# MME – Neprilysin, Homo sapiens (entries 1 to 269 of 538)

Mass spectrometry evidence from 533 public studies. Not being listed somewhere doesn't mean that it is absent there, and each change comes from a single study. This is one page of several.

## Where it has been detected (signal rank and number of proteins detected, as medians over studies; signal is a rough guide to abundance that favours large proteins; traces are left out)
kidney tubulointerstitium [rank 74 of 6800 (1 study)]
glomerulus [rank 50 of 1600 (6 studies, 27 to 81)]
Tig120 fibroblasts [rank 75 of 3500 (1 study)]
NALM-6 cells [rank 130 of 8100 (1 study)]
seminal plasma [rank 19 of 140 (1 study)]
HFFF2 cells [rank 130 of 6700 (1 study)]
cultured adipocytes [rank 130 of 6000 (1 study)]
kidney cortex [rank 120 of 4600 (2 studies, 96 to 140)]
gingival fibroblasts (Homo sapiens with Human alphaherpesvirus 1) [rank 140 of 5200 (1 study)]
glomeruli [rank 71 of 1200 (4 studies, 59 to 94)]
foreskin fibroblasts [rank 130 of 3000 (3 studies, 63 to 340)]
HFFF-TERT fibroblasts (Homo sapiens with human cytomegalovirus) [rank 180 of 5800 (1 study)]
SK-HEP-1 cells [rank 160 of 3600 (1 study)]
placenta barrier model [rank 230 of 7000 (1 study)]
HCA2 fibroblasts [rank 120 of 2000 (1 study)]
mesangial cells [rank 230 of 6800 (1 study)]
kidney tubules [rank 200 of 5000 (1 study)]
feces [rank 71 of 610 (1 study)]
myospheres [rank 160 of 2500 (1 study)]
kidney [rank 170 of 2700 (10 studies, middle half 150 to 200)]
tubulointerstitium [rank 120 of 1300 (1 study)]
fibroblasts (Homo sapiens with Human betaherpesvirus 5) [rank 280 of 6900 (1 study)]
jejunal mucosa [rank 280 of 6400 (1 study)]
intestine [rank 160 of 2200 (1 study)]
semen [rank 140 of 1300 (2 studies, 50 to 220)]
OCI-Ly1 cells [rank 370 of 7900 (1 study)]
LNCaP cells [rank 310 of 5000 (8 studies, middle half 130 to 790)]
T-ALL cells [rank 400 of 7500 (1 study)]
OMM2.3 cells [rank 270 of 3300 (1 study)]
SGBS preadipocytes [rank 250 of 2600 (1 study)]
HFFF-TERT fibroblasts (Homo sapiens with Vaccinia virus) [rank 410 of 6900 (2 studies, 300 to 530)]
HFFF-TERT fibroblasts [rank 430 of 6900 (2 studies, 360 to 510)]
stool [rank 100 of 370 (1 study)]
LNCaP AI cells [rank 440 of 6700 (1 study)]
craniopharyngioma [rank 400 of 5300 (1 study)]
ileum [rank 340 of 3500 (1 study)]
bile [rank 260 of 2000 (2 studies, 180 to 350)]
HFF-1 cells (Homo sapiens with Monkeypox virus) [rank 340 of 3000 (1 study)]
HCC38 cells [rank 190 of 960 (1 study)]
RD cells (Homo sapiens with Enterovirus A71) [rank 310 of 2600 (1 study)]
prostate tumor orthograft (Homo sapiens with Mus musculus) [rank 340 of 3000 (1 study)]
jejunal enterocytes [rank 500 of 6200 (1 study)]
sputum [rank 330 of 2600 (1 study)]
choroid plexus organoids [rank 530 of 6300 (1 study)]
fibroblasts (Homo sapiens with human cytomegalovirus) [rank 550 of 6600 (1 study)]
fibroblasts [rank 570 of 7000 (4 studies, 240 to 1400)]
iPSC-derived myoblasts [rank 540 of 5700 (1 study)]
municipal wastewater influent (microbial community with Homo sapiens) [rank 690 of 9000 (1 study)]
neutrophils [rank 410 of 3100 (4 studies, 200 to 630)]
jejunum [rank 97 of 160 (1 study)]
3D bone model [rank 440 of 3300 (1 study)]
pericytes (Homo sapiens with Severe acute respiratory syndrome coronavirus 2) [rank 610 of 6500 (1 study)]
HFE145 cells [rank 370 of 2400 (1 study)]
feces (microbial community with Homo sapiens) [rank 230 of 820 (3 studies, 41 to 230)]
HFF cells infected with parasites (Toxoplasma gondii with Homo sapiens) [rank 510 of 4000 (1 study)]
HFFF-TERT fibroblasts (Homo sapiens with Human betaherpesvirus 5) [rank 690 of 7000 (2 studies, 480 to 900)]
adipocytes [rank 510 of 3700 (2 studies, 99 to 920)]
terminal ileum [rank 330 of 1500 (1 study)]
urine [rank 260 of 900 (11 studies, middle half 180 to 390)]
fibroblasts (Homo sapiens with Murine respirovirus) [rank 770 of 7300 (1 study)]
pericytes (Homo sapiens with Human immunodeficiency virus 1 with Severe acute respiratory syndrome coronavirus 2) [rank 740 of 6500 (1 study)]
sperm [rank 530 of 3300 (8 studies, middle half 240 to 970)]
LS180 cells [rank 960 of 11000 (1 study)]
HFFF2 cells (Homo sapiens with Human betaherpesvirus 5) [rank 770 of 6800 (1 study)]
amniotic fluid [rank 410 of 1700 (2 studies, 360 to 460)]
HFF-1 cells [rank 680 of 4700 (4 studies, 320 to 2300)]
dermal fibroblasts [rank 730 of 5300 (10 studies, middle half 420 to 1100)]
QH cells [rank 600 of 3500 (1 study)]
prostate tumor xenograft [rank 400 of 1500 (1 study)]
lentoid bodies [rank 980 of 8700 (1 study)]
brown adipocytes [rank 580 of 3100 (1 study)]
endometrial stromal cells [rank 380 of 1300 (1 study)]
saliva (microbial community with Homo sapiens) [rank 390 of 1400 (1 study)]
cytotrophoblast progenitor cells [rank 580 of 2900 (1 study)]
1BR3-hTERT cells [rank 930 of 7400 (1 study)]
mesenchymal stem cells [rank 780 of 4800 (4 studies, 320 to 2500)]
blood neutrophils [rank 670 of 3500 (10 studies, middle half 450 to 770)]
pericytes [rank 920 of 6500 (1 study)]
dental pulp [rank 350 of 870 (1 study)]
synovial fibroblasts [rank 960 of 6000 (1 study)]
lung microvascular endothelial cells [rank 860 of 4600 (1 study)]
colorectal cancer organoids [rank 1000 of 6300 (2 studies, 880 to 1100)]
midbrain organoids [rank 1000 of 6300 (1 study)]
HT-1080 cells [rank 910 of 5000 (5 studies, 330 to 1500)]
SK-MEL-28 cells [rank 1100 of 7000 (2 studies, 870 to 1300)]
Patu-T cells [rank 690 of 2800 (1 study)]
stool microbiome (microbial community with Homo sapiens) [rank 360 of 720 (1 study)]
HFF-1 cells (Homo sapiens with Human betaherpesvirus 5) [rank 960 of 5100 (1 study)]
iPSC-derived cardioids [rank 920 of 4600 (1 study)]
amnion [rank 640 of 2100 (1 study)]
skeletal muscle myotubes [rank 830 of 3400 (2 studies, 520 to 1100)]
dental pulp stem cells [rank 960 of 4400 (1 study)]
LN-18 cells [rank 700 of 2300 (1 study)]
ECRF24 cells [rank 850 of 3300 (1 study)]
SaOS-2 cells [rank 1200 of 7000 (1 study)]
HepaRG cells [rank 710 of 2200 (3 studies, 620 to 1300)]
PNT1A cells [rank 1100 of 5300 (1 study)]
EA.hy926 cells [rank 1400 of 7900 (2 studies, 740 to 2000)]
ileal surface epithelium [rank 510 of 1100 (1 study)]
chorionic villi [rank 540 of 1100 (2 studies, 470 to 600)]
CHP-212 cells [rank 700 of 1900 (1 study)]
gut microbiome (microbial community with Homo sapiens) [rank 460 of 790 (1 study)]
MelJuSo cells [rank 1300 of 6700 (1 study)]
bone marrow mesenchymal stem cells [rank 1100 of 4000 (3 studies, 940 to 1600)]
uterine fluid [rank 840 of 2400 (1 study)]
ARPE-19 cells [rank 1600 of 8300 (1 study)]
meibomian gland carcinoma cells [rank 1100 of 3800 (1 study)]
BJ fibroblasts [rank 860 of 2500 (1 study)]
2102Ep cells [rank 1000 of 3200 (1 study)]
pancreatic stellate cells [rank 1200 of 4200 (1 study)]
Ramos cells [rank 1300 of 5500 (4 studies, 870 to 1900)]
iPSC-derived podocytes [rank 1000 of 3400 (1 study)]
prostate cancer cells [rank 1400 of 5500 (2 studies, 310 to 2400)]
EGI-1 cells [rank 1400 of 5800 (1 study)]
HSMM-C3 cells [rank 1200 of 4100 (1 study)]
bronchoalveolar lavage fluid [rank 1300 of 4600 (1 study)]
SNU-423 cells [rank 1600 of 6600 (1 study)]
SK-MEL-239 cells [rank 1300 of 4700 (1 study)]
cholangiocytes [rank 1700 of 7500 (1 study)]
coronary artery smooth muscle cells [rank 1200 of 3600 (2 studies, 610 to 1900)]
duodenum [rank 800 of 1500 (1 study)]
WI-38 cells [rank 1000 of 2500 (1 study)]
bone marrow mesenchymal stromal cells [rank 1600 of 5800 (1 study)]
lung [rank 1500 of 4600 (6 studies, 530 to 2100)]
skin fibroblasts [rank 1400 of 3900 (10 studies, middle half 910 to 1800)]
ovarian carcinoma [rank 1500 of 4400 (1 study)]
muscle-tendon tissue [rank 1200 of 3000 (1 study)]
SK-MEL-2 cells [rank 1800 of 6600 (1 study)]
synovial membrane [rank 1900 of 7000 (1 study)]
temporal artery [rank 1400 of 4200 (1 study)]
osteoblasts [rank 1900 of 7100 (1 study)]
iPSC-derived endothelial cells [rank 1900 of 6700 (1 study)]
KGN cells [rank 1500 of 4100 (3 studies, 1100 to 1600)]
MO3.13 cells [rank 1300 of 3200 (1 study)]
SW620 cells [rank 1900 of 6500 (5 studies, 1500 to 4700)]
embryoid bodies [rank 1700 of 4700 (1 study)]
prostate [rank 1200 of 2500 (3 studies, 420 to 2700)]
kidney organoids [rank 1500 of 3800 (2 studies, 760 to 2200)]
breast [rank 1900 of 5900 (3 studies, 1800 to 3600)]
subcutaneous adipose tissue [rank 1700 of 4800 (2 studies, 540 to 2800)]
UM-UC-3 cells [rank 1600 of 4100 (2 studies, 1500 to 1700)]
HLE-B3 cells [rank 1700 of 4600 (1 study)]
NCI-H660 cells [rank 2400 of 9500 (1 study)]
iPSC-derived astrocytes [rank 2100 of 6900 (2 studies, 1600 to 2600)]
cardiac organoids [rank 2000 of 6600 (1 study)]
NUGC-4 cells [rank 1200 of 2300 (1 study)]
placental villi (Homo sapiens with Zika virus) [rank 1400 of 3200 (1 study)]
U-87 MG cells [rank 2200 of 7400 (3 studies, 1700 to 2200)]
melanoma [rank 2200 of 7300 (1 study)]
placental villi [rank 1500 of 3200 (1 study)]
adipose-derived stem cells [rank 1400 of 3100 (1 study)]
myotubes [rank 1600 of 3700 (2 studies, 950 to 2200)]
Hs 578T cells [rank 2000 of 5800 (1 study)]
ACH-3P cells [rank 1300 of 2600 (1 study)]
SW1990 cells [rank 2200 of 7000 (1 study)]
soleus muscle [rank 1600 of 3600 (1 study)]
aortic smooth muscle cells [rank 2000 of 5300 (1 study)]
colon organoids [rank 1900 of 4800 (2 studies, 600 to 3200)]
skull bone marrow [rank 1800 of 4300 (1 study)]
hepatocyte spheroids [rank 1500 of 3100 (1 study)]
SK-N-SH cells (Homo sapiens with Severe acute respiratory syndrome coronavirus 2) [rank 1900 of 4600 (1 study)]
hTERT RPE-1 cells [rank 2500 of 7800 (2 studies, 1100 to 3800)]
stem cell-derived islets [rank 1900 of 4700 (1 study)]
iPSC-derived macrophages [rank 2200 of 6100 (2 studies, 710 to 3700)]
T24 cells [rank 2500 of 7700 (2 studies, 610 to 4400)]
hCMEC/D3 cells [rank 2200 of 5500 (2 studies, 450 to 3900)]
OMM2.5 cells [rank 1700 of 3400 (1 study)]
colon [rank 2300 of 5800 (2 studies, 2200 to 2300)]
BJ-5ta cells [rank 2400 of 6400 (1 study)]
Calu-3 cells [rank 2600 of 7400 (1 study)]
cerebral organoids [rank 2500 of 6800 (4 studies, 1400 to 3800)]
tear fluid [rank 1700 of 3200 (2 studies, 1400 to 2000)]
MDA-MB-468 cells [rank 2200 of 5400 (4 studies, 1200 to 2600)]
olfactory neuroepithelial cells [rank 1700 of 2900 (1 study)]
blood [rank 1800 of 3400 (1 study)]
SCC-25 cells [rank 1800 of 3300 (1 study)]
22Rv1 cells [rank 2200 of 5200 (3 studies, 1500 to 2900)]
SK-N-SH cells [rank 1800 of 3300 (1 study)]
gingival crevicular fluid (Homo sapiens with microbial community) [rank 1500 of 2500 (1 study)]
LX-2 cells [rank 2700 of 7300 (2 studies, 2100 to 3200)]
valve interstitial cells [rank 2700 of 7600 (1 study)]
Caco-2 cells [rank 2700 of 7400 (1 study)]
HPNE cells [rank 2200 of 4900 (1 study)]
visceral adipose tissue [rank 1600 of 2500 (1 study)]
RCC4 cells [rank 2500 of 6300 (1 study)]
osteosarcoma cells [rank 2700 of 7100 (1 study)]
Calu-3 cells (Homo sapiens with Severe acute respiratory syndrome coronavirus 2) [rank 2800 of 7400 (1 study)]
hTERT-BJ-5ta fibroblasts [rank 1500 of 2300 (1 study)]
hESC-derived organoids [rank 2700 of 7200 (1 study)]
head and neck squamous cell carcinoma tumor [rank 3100 of 9200 (1 study)]
giant cell tumor of bone cells [rank 2700 of 7000 (1 study)]
hepatocytes [rank 2200 of 4500 (5 studies, 1600 to 3100)]
embryonic stem cells [rank 2700 of 7100 (2 studies, 2400 to 3100)]
placenta [rank 1600 of 2500 (1 study)]
skeletal muscle fibers [rank 1600 of 2400 (2 studies, 1600 to 1700)]
skeletal muscle [rank 1800 of 3000 (7 studies, 1000 to 2500)]
LS174T cells [rank 2300 of 4700 (2 studies, 2200 to 2500)]
skin [rank 2300 of 4700 (3 studies, 880 to 3200)]
tumor pericytes [rank 2500 of 5600 (1 study)]
skull [rank 2200 of 4200 (2 studies, 1800 to 2600)]
Caco-2 cells (Homo sapiens with Severe acute respiratory syndrome coronavirus 2) [rank 3000 of 7400 (1 study)]
RD cells [rank 3000 of 7700 (2 studies, 2500 to 3500)]
NCI-H1650 cells [rank 2000 of 3300 (1 study)]
meninges [rank 1900 of 3100 (1 study)]
cancer-associated fibroblasts [rank 2800 of 6400 (1 study)]
teratoma [rank 2000 of 3400 (1 study)]
liver [rank 2500 of 4900 (11 studies, middle half 1900 to 2800)]
ES-2 cells [rank 2400 of 4800 (1 study)]
RPE1 cells [rank 2500 of 5100 (2 studies, 1800 to 3300)]
MRC-5 cells [rank 2100 of 3500 (1 study)]
umbilical vein endothelial cells [rank 2500 of 4700 (2 studies, 1000 to 3900)]
substantia nigra [rank 2600 of 5200 (1 study)]
liver spheroids [rank 2800 of 5900 (1 study)]
coronary artery endothelial cells [rank 2000 of 3100 (1 study)]
proximal tubular epithelial cells [rank 2900 of 6400 (1 study)]
gastric cancer cell lines [rank 3200 of 7500 (1 study)]
pancreatic duct-like organoids [rank 2400 of 4200 (1 study)]
Hep3B2.1-7 cells [rank 3000 of 6600 (1 study)]
N/TERT-1 keratinocytes [rank 3100 of 6900 (1 study)]
Huh7 cells [rank 3900 of 11000 (1 study)]
metastatic pancreatic ductal adenocarcinoma tumor [rank 3100 of 7000 (1 study)]
SK-N-SH cells (Homo sapiens with West Nile virus) [rank 2100 of 3200 (1 study)]
occipital artery [rank 2400 of 4200 (1 study)]
OVCAR-3 cells [rank 3200 of 7300 (1 study)]
pluripotent stem cells [rank 2900 of 5600 (1 study)]
A-498 cells [rank 3300 of 7400 (1 study)]
HPB-ALL cells [rank 2200 of 3200 (1 study)]
SK-N-SH cells (Homo sapiens with Japanese encephalitis virus) [rank 2200 of 3200 (1 study)]
bone marrow mesenchymal progenitor cells [rank 2300 of 3500 (1 study)]
HSC-6 cells [rank 2200 of 3200 (1 study)]
cortical organoids [rank 2700 of 4800 (1 study)]
WM239A cells [rank 3300 of 7200 (1 study)]
HAP1 cells [rank 3300 of 7100 (8 studies, middle half 2200 to 3800)]
tumor [rank 3100 of 6200 (1 study)]
myocardium [rank 3100 of 6000 (1 study)]
pancreatic tumor [rank 3700 of 8200 (2 studies, 2800 to 4600)]
GAMG cells [rank 3400 of 7000 (2 studies, 2400 to 4400)]
pancreatic neuroendocrine neoplasm [rank 3400 of 7000 (1 study)]
U251 cells [rank 2500 of 3600 (1 study)]
trophoblast stem cells [rank 3000 of 5200 (2 studies, 1700 to 4200)]
BLM cells [rank 3600 of 7700 (1 study)]
vertebra [rank 3100 of 5700 (1 study)]
MIA PaCa-2 cells [rank 3000 of 5300 (2 studies, 220 to 5800)]
glioblastoma cells [rank 3500 of 7200 (3 studies, 830 to 4400)]
VCaP cells [rank 3500 of 7100 (1 study)]
OVCAR-8 cells [rank 3300 of 6300 (2 studies, 2700 to 3900)]
stem cell-derived cardiomyocyte aggregates [rank 2600 of 4000 (1 study)]
MCF10A cells [rank 3300 of 6300 (3 studies, 1700 to 4300)]
pelvis [rank 3100 of 5400 (1 study)]
KBM-7 cells [rank 3700 of 7500 (1 study)]
TIG-3 cells [rank 3500 of 6700 (1 study)]
left ventricle [rank 3600 of 6700 (2 studies, 3100 to 4100)]
AML blasts [rank 3100 of 5000 (1 study)]
induced pluripotent stem cells [rank 3900 of 7800 (10 studies, middle half 2700 to 5100)]
Burkitt lymphoma tumor [rank 3100 of 4900 (1 study)]
lung adenocarcinoma cells [rank 3700 of 7100 (2 studies, 2900 to 4600)]
SCC13 cells [rank 2900 of 4400 (1 study)]
thoracic aorta [rank 3700 of 6800 (1 study)]
stem cell-derived cerebral organoids [rank 3400 of 5600 (1 study)]
CaOV3 cells [rank 3300 of 5000 (1 study)]
brain microvascular endothelial cells [rank 3800 of 6500 (2 studies, 3700 to 3900)]
BT-549 cells [rank 4200 of 7500 (1 study)]
HPAC cells [rank 3800 of 6100 (1 study)]
HepG2 cells [rank 4000 of 6600 (2 studies, 2500 to 5400)]
DKFZ-BT66 cells [rank 3700 of 5700 (1 study)]
kidney tubular epithelial cells [rank 4700 of 9200 (1 study)]
A2780 cells [rank 3900 of 6100 (2 studies, 3000 to 4700)]
dermal microvascular endothelial cells [rank 4000 of 6500 (1 study)]
KYSE-270 cells [rank 4500 of 8300 (1 study)]